# Zymomonas mobilis ZMO0920 (C-type lysozyme inhibitor domain-containing protein)

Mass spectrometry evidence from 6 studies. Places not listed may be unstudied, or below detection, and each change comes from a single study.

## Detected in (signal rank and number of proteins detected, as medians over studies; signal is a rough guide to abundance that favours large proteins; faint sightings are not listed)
- cultured cells | no. 720 of 1600 (5 studies, 580 to 1100)

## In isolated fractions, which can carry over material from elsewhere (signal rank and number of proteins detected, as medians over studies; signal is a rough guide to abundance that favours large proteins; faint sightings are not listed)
- cultured cells, culture medium | no. 320 of 1200 (1 study)

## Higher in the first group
- cell pellets of Zymomonas mobilis ZM4 expressing Caulobacter crescentus glycosyl hydrolase GH3 | cellobiose-adapted growth vs glucose growth | 2.4x (n=3)
- cell pellets of Zymomonas mobilis ZM4 expressing Caulobacter crescentus glycosyl hydrolase GH3 | sucrose-adapted growth vs glucose growth | 2.6x (n=3)
- Zymomonas mobilis ZM4 cells grown in rich medium with glucose | aerobic vs anaerobic growth, rich medium, stationary phase | 2.1x (n=3)
- anaerobic minimal-medium cultures of Zymomonas mobilis ZM4 grown on glucose | 6 h vs first sample during ammonium-limited shift to N2 fixation | 1.7x (n=3)
- Zymomonas mobilis ZM4 cultures grown anaerobically | 0.15 M isobutanol vs untreated minimal medium | 1.7x (n=4)

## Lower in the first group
- xylose-utilizing Zymomonas mobilis 2032 cells fermenting synthetic hydrolysate | lignocellulose-derived inhibitors vs none, late-xylose phase | 1.8x (n=3)
- Zymomonas mobilis ZM4 cultures grown anaerobically | 25% hydrolysate vs minimal medium | 2.3x (n=3)
- Zymomonas mobilis ZM4 cultures grown anaerobically | 50% hydrolysate vs minimal medium | 2.5x (n=3)
- Zymomonas mobilis ZM4 cultures grown anaerobically | 100% hydrolysate vs minimal medium | 2.3x (n=3)